## Pid1 Phosphotyrosine interaction domain containing 1, Rattus norvegicus

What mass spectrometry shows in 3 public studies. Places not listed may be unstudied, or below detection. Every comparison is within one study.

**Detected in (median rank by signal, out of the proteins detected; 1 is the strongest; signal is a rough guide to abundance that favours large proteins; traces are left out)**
- bone marrow mesenchymal stromal cells: no. 1800 of 7300 (1 study)
- NR8383 cells: no. 2800 of 6000 (1 study)

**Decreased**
- iE-DAP (24 h) vs untreated [rat alveolar macrophage NR8383 cells]: 1.8× (n=4)
- iE-DAP with CDX vs iE-DAP alone [rat alveolar macrophage NR8383 cells]: 2.8× (n=4)
- 3D spheroid culture vs 2D monolayer culture [primary cells from DMBA-induced mammary tumours of female Wistar rats, expanded in culture]: quantified only in 2D monolayer (n=5)